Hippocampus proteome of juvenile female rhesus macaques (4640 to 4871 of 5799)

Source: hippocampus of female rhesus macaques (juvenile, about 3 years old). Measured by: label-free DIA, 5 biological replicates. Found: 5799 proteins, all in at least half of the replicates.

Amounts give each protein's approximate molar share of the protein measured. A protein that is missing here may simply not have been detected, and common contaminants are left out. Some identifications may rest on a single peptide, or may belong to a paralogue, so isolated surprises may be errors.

| rank | id | protein | abundance (ppm) | seen in |
| --- | --- | --- | --- | --- |
| 4640 | PALM3 | Paralemmin 3 | 4.5 | 5/5 |
| 4641 | F7HC82 |  | 4.5 | 4/5 |
| 4642 | TMEM19 | Transmembrane protein 19 | 4.5 | 4/5 |
| 4643 | DNAJB5 | DnaJ heat shock protein family (Hsp40) member B5 | 4.5 | 5/5 |
| 4644 | EGK_01109 | Membrane-associated guanylate kinase, WW and PDZ domain-containing protein 3 | 4.5 | 5/5 |
| 4645 | PLG | Plasminogen | 4.5 | 5/5 |
| 4646 | WDR11 | WD repeat-containing protein 11 | 4.5 | 5/5 |
| 4647 | AMN1 | Protein AMN1 homolog | 4.5 | 5/5 |
| 4648 | NECTIN2 | Nectin cell adhesion molecule 2 | 4.5 | 5/5 |
| 4649 | VPS13D | Vacuolar protein sorting-associated protein 13D isoform 1 | 4.5 | 5/5 |
| 4650 | UBXN4 | UBX domain-containing protein 4 | 4.5 | 4/5 |
| 4651 | A0A1D5R3Z1 |  | 4.5 | 5/5 |
| 4652 | F7GWL9 |  | 4.5 | 5/5 |
| 4653 | A0A1D5QQI5 |  | 4.5 | 5/5 |
| 4654 | A0A1D5QEJ4 |  | 4.5 | 5/5 |
| 4655 | PSMG4 | Proteasome assembly chaperone 4 | 4.5 | 4/5 |
| 4656 | SERPINE2 | Glia-derived nexin | 4.5 | 5/5 |
| 4657 | ROBO2 | Roundabout guidance receptor 2 | 4.5 | 5/5 |
| 4658 | SCYL2 | SCY1-like protein 2 | 4.5 | 5/5 |
| 4659 | F7FXC0 |  | 4.5 | 5/5 |
| 4660 | A0A1D5Q477 |  | 4.5 | 5/5 |
| 4661 | HCLS1 | Hematopoietic lineage cell-specific protein | 4.5 | 5/5 |
| 4662 | WBP11 | WW domain-binding protein 11 | 4.5 | 5/5 |
| 4663 | EGK_14438 | Phenylalanine--tRNA ligase, mitochondrial | 4.5 | 5/5 |
| 4664 | RB1CC1 | RB1-inducible coiled-coil protein 1 | 4.5 | 5/5 |
| 4665 | FOXK1 | Forkhead box protein K1 | 4.5 | 5/5 |
| 4666 | C9orf172 | Uncharacterized protein C9orf172 | 4.5 | 4/5 |
| 4667 | F7HP24 |  | 4.5 | 5/5 |
| 4668 | RDH5 | Biogenesis of lysosome-related organelles complex 1 subunit 1 | 4.5 | 5/5 |
| 4669 | A0A1D5QIC6 |  | 4.5 | 5/5 |
| 4670 | SDHAF1 | Succinate dehydrogenase assembly factor 1, mitochondrial | 4.5 | 4/5 |
| 4671 | FBLN1 | Fibulin-1 | 4.5 | 5/5 |
| 4672 | TUSC3 | Tumor suppressor candidate 3 | 4.5 | 4/5 |
| 4673 | THUMPD1 | THUMP domain-containing protein 1 | 4.5 | 5/5 |
| 4674 | ABCF2 | ATP binding cassette subfamily F member 2 | 4.5 | 5/5 |
| 4675 | TAF9B | TATA-box binding protein associated factor 9b | 4.5 | 5/5 |
| 4676 | DHX29 | ATP-dependent RNA helicase DHX29 | 4.5 | 5/5 |
| 4677 | ACBD3 | Golgi resident protein GCP60 | 4.5 | 5/5 |
| 4678 | BAI1 | Brain-specific angiogenesis inhibitor 1 | 4.5 | 3/5 |
| 4679 | WWC1 | WW and C2 domain containing 1 | 4.5 | 5/5 |
| 4680 | MRPL9 | Large ribosomal subunit protein bL9m | 4.4 | 5/5 |
| 4681 | NUP155 | Nuclear pore complex protein Nup155 | 4.4 | 5/5 |
| 4682 | A0A1D5QFS3 |  | 4.4 | 5/5 |
| 4683 | ALKBH4 | AlkB homolog 4, lysine demethylase | 4.4 | 5/5 |
| 4684 | A0A1D5QH53 |  | 4.4 | 5/5 |
| 4685 | A0A1D5RE25 |  | 4.4 | 5/5 |
| 4686 | MZT2B | Mitotic spindle organizing protein 2B | 4.4 | 5/5 |
| 4687 | UBLCP1 | Ubiquitin-like domain-containing CTD phosphatase 1 | 4.4 | 5/5 |
| 4688 | PIK3R1 | Phosphatidylinositol 3-kinase regulatory subunit alpha | 4.4 | 5/5 |
| 4689 | A0A1D5Q8U3 |  | 4.4 | 5/5 |
| 4690 | TMT1B | Methyltransferase-like protein 7B | 4.4 | 5/5 |
| 4691 | KCTD21 | BTB/POZ domain-containing protein KCTD21 | 4.4 | 5/5 |
| 4692 | BRINP2 | BMP/retinoic acid inducible neural specific 2 | 4.4 | 5/5 |
| 4693 | NEU4 | Sialidase-4 | 4.4 | 5/5 |
| 4694 | FBXO7 | F-box only protein 7 | 4.4 | 4/5 |
| 4695 | F7GGT6 |  | 4.4 | 4/5 |
| 4696 | ZZEF1 | Zinc finger ZZ-type and EF-hand domain containing 1 | 4.4 | 5/5 |
| 4697 | A0A0H4LHQ8 | Immunglobulin light chain variable region | 4.4 | 4/5 |
| 4698 | A0A1D5Q875 |  | 4.4 | 5/5 |
| 4699 | DYNLT1 | Dynein light chain Tctex-type 1 | 4.4 | 4/5 |
| 4700 | ASMTL | N-acetylserotonin O-methyltransferase-like protein isoform 1 | 4.4 | 5/5 |
| 4701 | ICMT | Protein-S-isoprenylcysteine O-methyltransferase | 4.4 | 5/5 |
| 4702 | SNF8 | Vacuolar-sorting protein SNF8 | 4.4 | 5/5 |
| 4703 | RAB19 | Ras-related protein Rab-19 | 4.4 | 4/5 |
| 4704 | NUDT15 | Nucleotide triphosphate diphosphatase NUDT15 | 4.4 | 5/5 |
| 4705 | PANK2 | pantothenate kinase | 4.4 | 5/5 |
| 4706 | HOOK1 | Hook microtubule tethering protein 1 | 4.4 | 5/5 |
| 4707 | A0A1D5QFW4 |  | 4.4 | 5/5 |
| 4708 | C9orf72 | C9orf72-SMCR8 complex subunit | 4.4 | 5/5 |
| 4709 | A0A1D5QIH7 |  | 4.4 | 5/5 |
| 4710 | A0A1D5R5Z6 |  | 4.4 | 4/5 |
| 4711 | TBC1D7 | TBC1 domain family member 7 | 4.4 | 5/5 |
| 4712 | A0A1D5RK01 |  | 4.4 | 5/5 |
| 4713 | ULK1 | non-specific serine/threonine protein kinase | 4.4 | 5/5 |
| 4714 | RNF214 | RING finger protein 214 | 4.4 | 5/5 |
| 4715 | CFH | Complement factor H | 4.4 | 5/5 |
| 4716 | A0A1D5QKQ0 |  | 4.4 | 5/5 |
| 4717 | A0A1D5QY58 |  | 4.3 | 5/5 |
| 4718 | RBM10 | RNA binding motif protein 10 | 4.3 | 3/5 |
| 4719 | F7EHY7 | Proteasome assembly chaperone 2 | 4.3 | 5/5 |
| 4720 | CD63 | Tetraspanin | 4.3 | 3/5 |
| 4721 | F6VVC2 |  | 4.3 | 4/5 |
| 4722 | ZNF496 | Zinc finger protein 496 | 4.3 | 5/5 |
| 4723 | RASA3 | Ras GTPase-activating protein 3 | 4.3 | 5/5 |
| 4724 | SASH1 | SAM and SH3 domain-containing protein 1 | 4.3 | 5/5 |
| 4725 | MAN2C1 | Alpha-mannosidase 2C1 | 4.3 | 5/5 |
| 4726 | NUP50 | Nuclear pore complex protein Nup50 | 4.3 | 5/5 |
| 4727 | YIF1B | Protein YIF1 | 4.3 | 5/5 |
| 4728 | FLJ44606 | Glutaredoxin-like protein | 4.3 | 5/5 |
| 4729 | MMGT1 | Membrane magnesium transporter | 4.3 | 5/5 |
| 4730 | MRPL33 | Large ribosomal subunit protein bL33m | 4.3 | 5/5 |
| 4731 | ACSM5 | medium-chain acyl-CoA ligase | 4.3 | 5/5 |
| 4732 | PAK5 | non-specific serine/threonine protein kinase | 4.3 | 5/5 |
| 4733 | FITM2 | Fat storage-inducing transmembrane protein 2 | 4.3 | 5/5 |
| 4734 | STAC2 | SH3 and cysteine-rich domain-containing protein 2 | 4.3 | 3/5 |
| 4735 | ACBD5 | Acyl-CoA-binding domain-containing protein 5 | 4.3 | 5/5 |
| 4736 | NCAPD2 | Condensin complex subunit 1 | 4.3 | 5/5 |
| 4737 | SLC12A7 | Solute carrier family 12 member 7 | 4.3 | 5/5 |
| 4738 | GRM4 | Glutamate metabotropic receptor 4 | 4.3 | 4/5 |
| 4739 | IRS2 | Insulin receptor substrate 2 | 4.3 | 5/5 |
| 4740 | A0A1D5R603 |  | 4.3 | 5/5 |
| 4741 | LAMA4 | Laminin subunit alpha-4 | 4.3 | 4/5 |
| 4742 | INPP4B | phosphatidylinositol-3,4-bisphosphate 4-phosphatase | 4.3 | 5/5 |
| 4743 | F7GK25 |  | 4.3 | 5/5 |
| 4744 | A0A1D5RJM0 |  | 4.3 | 5/5 |
| 4745 | ZW10 | Centromere/kinetochore protein zw10 homolog | 4.3 | 5/5 |
| 4746 | F7HHI6 |  | 4.3 | 5/5 |
| 4747 | PPP4C | Serine/threonine-protein phosphatase | 4.3 | 5/5 |
| 4748 | UBE2L6 | E2 ubiquitin-conjugating enzyme | 4.3 | 5/5 |
| 4749 | EGK_15279 | Laforin | 4.3 | 5/5 |
| 4750 | WASHC4 | WASH complex subunit 4 | 4.3 | 5/5 |
| 4751 | RIMS2 | Regulating synaptic membrane exocytosis 2 | 4.3 | 5/5 |
| 4752 | RGMA | Repulsive guidance molecule BMP co-receptor a | 4.3 | 5/5 |
| 4753 | EGK_18054 | Importin N-terminal domain-containing protein | 4.3 | 5/5 |
| 4754 | TENM2 | Teneurin-2 | 4.3 | 5/5 |
| 4755 | F7FF32 |  | 4.3 | 5/5 |
| 4756 | OLFM2 | Olfactomedin 2 | 4.2 | 4/5 |
| 4757 | A0A1D5R8P4 |  | 4.2 | 5/5 |
| 4758 | F6VHB1 |  | 4.2 | 5/5 |
| 4759 | F7CFR6 |  | 4.2 | 5/5 |
| 4760 | DGKH | Diacylglycerol kinase | 4.2 | 5/5 |
| 4761 | F7B2W8 |  | 4.2 | 5/5 |
| 4762 | PITPNM2 | Phosphatidylinositol transfer protein membrane associated 2 | 4.2 | 5/5 |
| 4763 | A0A1D5QR76 |  | 4.2 | 5/5 |
| 4764 | PNOC | Prepronociceptin | 4.2 | 5/5 |
| 4765 | MAP4K5 | Mitogen-activated protein kinase kinase kinase kinase | 4.2 | 5/5 |
| 4766 | NAA25 | N-alpha-acetyltransferase 25, NatB auxiliary subunit | 4.2 | 5/5 |
| 4767 | A0A1D5QTZ1 |  | 4.2 | 5/5 |
| 4768 | A0A1D5QMC0 |  | 4.2 | 5/5 |
| 4769 | MPDZ | Multiple PDZ domain protein | 4.2 | 4/5 |
| 4770 | DOCK1 | Dedicator of cytokinesis 1 | 4.2 | 5/5 |
| 4771 | IGF2R | Cation-independent mannose-6-phosphate receptor | 4.2 | 5/5 |
| 4772 | ZNF365 | Protein ZNF365 isoform A | 4.2 | 5/5 |
| 4773 | A0A1D5REJ0 |  | 4.2 | 5/5 |
| 4774 | CLCN6 | Chloride channel protein | 4.2 | 5/5 |
| 4775 | SUPT4H1 | Transcription elongation factor SPT4 | 4.2 | 5/5 |
| 4776 | CDK5R1 | Cyclin-dependent kinase 5 activator | 4.2 | 5/5 |
| 4777 | PLXNA2 | Plexin-A2 | 4.2 | 5/5 |
| 4778 | EGK_20580 | Protein LAS1-like protein | 4.2 | 5/5 |
| 4779 | ELP4 | Elongator complex protein 4 | 4.2 | 5/5 |
| 4780 | YRDC | Threonylcarbamoyl-AMP synthase | 4.2 | 5/5 |
| 4781 | JMY | Junction mediating and regulatory protein, p53 cofactor | 4.2 | 4/5 |
| 4782 | EGK_09827 | WD repeat-containing protein 18 | 4.2 | 5/5 |
| 4783 | CNTN4 | Contactin 4 | 4.2 | 5/5 |
| 4784 | FLRT2 | Fibronectin leucine rich transmembrane protein 2 | 4.2 | 5/5 |
| 4785 | DPH5 | diphthine methyl ester synthase | 4.2 | 5/5 |
| 4786 | A0A1D5Q9F0 |  | 4.2 | 4/5 |
| 4787 | R3HCC1 | R3H domain and coiled-coil containing 1 | 4.2 | 5/5 |
| 4788 | CDC16 | Cell division cycle 16 | 4.2 | 5/5 |
| 4789 | ADCY2 | Adenylate cyclase type 2 | 4.2 | 5/5 |
| 4790 | GPRASP2 | G-protein coupled receptor-associated sorting protein 2 | 4.2 | 5/5 |
| 4791 | GTF2F1 | Transcription initiation factor IIF subunit alpha | 4.1 | 5/5 |
| 4792 | GIPC1 | GIPC PDZ domain containing family member 1 | 4.1 | 5/5 |
| 4793 | RAPH1 | Ras association (RalGDS/AF-6) and pleckstrin homology domains 1 | 4.1 | 5/5 |
| 4794 | F6REP5 |  | 4.1 | 5/5 |
| 4795 | EGK_20532 | Protein FAM120C | 4.1 | 5/5 |
| 4796 | CHML | Rab proteins geranylgeranyltransferase component A | 4.1 | 5/5 |
| 4797 | EGK_13136 | Transcription factor 25 | 4.1 | 5/5 |
| 4798 | RAB43 | Pre-mRNA-splicing factor ISY1 homolog | 4.1 | 5/5 |
| 4799 | A0A1D5Q309 |  | 4.1 | 5/5 |
| 4800 | MAGED2 | MAGE family member D2 | 4.1 | 5/5 |
| 4801 | AKTIP | AKT-interacting protein | 4.1 | 4/5 |
| 4802 | THOC3 | THO complex subunit 3 | 4.1 | 4/5 |
| 4803 | EGK_06115 | Neuroblast differentiation-associated protein AHNAK | 4.1 | 5/5 |
| 4804 | F6YRM1 |  | 4.1 | 5/5 |
| 4805 | LOC712294 | E3 ubiquitin-protein ligase HERC2 | 4.1 | 5/5 |
| 4806 | TRAF3 | TNF receptor-associated factor | 4.1 | 5/5 |
| 4807 | EGK_13616 | General transcription factor II-I | 4.1 | 5/5 |
| 4808 | A0A1D5RGR6 |  | 4.1 | 5/5 |
| 4809 | NYAP1 | Neuronal tyrosine phosphorylated phosphoinositide-3-kinase adaptor 1 | 4.1 | 5/5 |
| 4810 | EGK_12206 | LIM zinc-binding domain-containing protein | 4.1 | 5/5 |
| 4811 | NACAD | NAC alpha domain containing | 4.1 | 5/5 |
| 4812 | LARP4B | La ribonucleoprotein 4B | 4.1 | 5/5 |
| 4813 | QRICH1 | Glutamine rich 1 | 4.1 | 5/5 |
| 4814 | PKLR | Pyruvate kinase | 4.1 | 5/5 |
| 4815 | PEX5 | Peroxisomal targeting signal 1 receptor | 4.1 | 5/5 |
| 4816 | GFRA2 | GDNF family receptor alpha-2 | 4.1 | 4/5 |
| 4817 | TAF15 | TATA-box binding protein associated factor 15 | 4.1 | 5/5 |
| 4818 | SLC35F6 | Solute carrier family 35 member F6 | 4.1 | 5/5 |
| 4819 | ATG101 | Autophagy-related protein 101 | 4.1 | 5/5 |
| 4820 | LACTB | Serine beta-lactamase-like protein LACTB, mitochondrial | 4.1 | 5/5 |
| 4821 | GJC2 | Gap junction protein | 4.1 | 5/5 |
| 4822 | LOC114670386 | Proline dehydrogenase | 4.1 | 5/5 |
| 4823 | RIOX1 | Bifunctional lysine-specific demethylase and histidyl-hydroxylase | 4.1 | 5/5 |
| 4824 | LEMD2 | LEM domain-containing protein 2 | 4.1 | 5/5 |
| 4825 | ALG13 | UDP-N-acetylglucosamine transferase subunit ALG13 | 4.1 | 4/5 |
| 4826 | FAM19A5 | Protein FAM19A5 isoform 1 | 4.1 | 5/5 |
| 4827 | ERAP1 | Aminopeptidase | 4.1 | 5/5 |
| 4828 | EGK_04382 | Ankyrin repeat and LEM domain-containing protein 2 | 4.1 | 5/5 |
| 4829 | EGK_13544 | Solute carrier family 12 member 9 | 4.1 | 5/5 |
| 4830 | A0A1D5QEQ1 |  | 4 | 5/5 |
| 4831 | WDR81 | WD repeat-containing protein 81 | 4 | 5/5 |
| 4832 | F7ALQ3 |  | 4 | 5/5 |
| 4833 | F7GVL9 |  | 4 | 5/5 |
| 4834 | F7A945 |  | 4 | 5/5 |
| 4835 | SPATA2 | Spermatogenesis-associated protein 2 | 4 | 5/5 |
| 4836 | EGK_07722 | Endoplasmic reticulum metallopeptidase 1 | 4 | 5/5 |
| 4837 | DPY19L3 | Dpy-19 like C-mannosyltransferase 3 | 4 | 5/5 |
| 4838 | UBE3B | Ubiquitin-protein ligase E3B | 4 | 5/5 |
| 4839 | CHD4 | Chromodomain-helicase-DNA-binding protein 4 | 4 | 5/5 |
| 4840 | EGK_17385 | Complex I intermediate-associated protein 30, mitochondrial | 4 | 5/5 |
| 4841 | EGK_03921 | Rab-3A-interacting protein | 4 | 5/5 |
| 4842 | DNAJC10 | DnaJ homolog subfamily C member 10 | 4 | 5/5 |
| 4843 | SRPRA | Signal recognition particle receptor subunit alpha | 4 | 5/5 |
| 4844 | FMNL1 | Formin like 1 | 4 | 5/5 |
| 4845 | SEMA6B | Semaphorin-6B | 4 | 5/5 |
| 4846 | RAPGEF1 | CRK SH3-binding GNRP | 4 | 5/5 |
| 4847 | SEH1L | Nucleoporin SEH1 | 4 | 5/5 |
| 4848 | FBXL15 | F-box/LRR-repeat protein 15 | 4 | 5/5 |
| 4849 | DAPK3 | non-specific serine/threonine protein kinase | 4 | 5/5 |
| 4850 | FAM151B | Family with sequence similarity 151 member B | 4 | 5/5 |
| 4851 | GFM2 | Ribosome-releasing factor 2, mitochondrial | 4 | 5/5 |
| 4852 | A0A1D5R4B2 |  | 4 | 4/5 |
| 4853 | EGK_11687 | Elongator complex protein 6 | 4 | 5/5 |
| 4854 | PNPLA6 | lysophospholipase | 4 | 5/5 |
| 4855 | MTRF1L | Peptide chain release factor 1-like, mitochondrial | 3.9 | 5/5 |
| 4856 | COX11 | Cytochrome c oxidase assembly protein COX11, mitochondrial | 3.9 | 5/5 |
| 4857 | CRIP1 | Cysteine-rich protein 1 | 3.9 | 5/5 |
| 4858 | TMCC3 | Transmembrane and coiled-coil domain family 3 | 3.9 | 5/5 |
| 4859 | SEC63 | Translocation protein SEC63 homolog | 3.9 | 5/5 |
| 4860 | MPP7 | MAGUK p55 subfamily member 7 | 3.9 | 5/5 |
| 4861 | TPGS1 | Tubulin polyglutamylase complex subunit 1 | 3.9 | 4/5 |
| 4862 | A0A1D5QAB2 |  | 3.9 | 5/5 |
| 4863 | F7FYQ3 |  | 3.9 | 4/5 |
| 4864 | CABP1 | Calcium-binding protein 1 isoform 3 | 3.9 | 5/5 |
| 4865 | SLC7A2 | Cationic amino acid transporter 2 | 3.9 | 5/5 |
| 4866 | EGK_00602 | Cytosolic 5'-nucleotidase 1A | 3.9 | 4/5 |
| 4867 | PLD2 | Phospholipase | 3.9 | 5/5 |
| 4868 | EGK_19963 | Metal transporter | 3.9 | 5/5 |
| 4869 | MRPL34 | Large ribosomal subunit protein bL34m | 3.9 | 5/5 |
| 4870 | KIAA1109 | Fragile site-associated protein | 3.9 | 5/5 |
| 4871 | LGALS3 | Galectin | 3.9 | 5/5 |